Title: Mus musculus Vdac3-ps1, Uncharacterized protein

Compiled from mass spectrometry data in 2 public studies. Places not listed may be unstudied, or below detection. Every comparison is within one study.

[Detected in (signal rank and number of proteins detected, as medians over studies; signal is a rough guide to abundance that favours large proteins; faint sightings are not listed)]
• right atrium | no. 230 of 5500 (1 study)
• left atrium | no. 240 of 5500 (1 study)
• somites | no. 480 of 7500 (1 study)
• anterior presomitic mesoderm | no. 530 of 7500 (1 study)
• posterior presomitic mesoderm | no. 650 of 7400 (1 study)

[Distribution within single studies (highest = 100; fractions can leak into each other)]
• right ventricle 100, right atrium 48, left ventricle 45, left atrium 44

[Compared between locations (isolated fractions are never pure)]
• heart tissue of mice; right atrium vs right ventricle: 1.9x lower (n=3)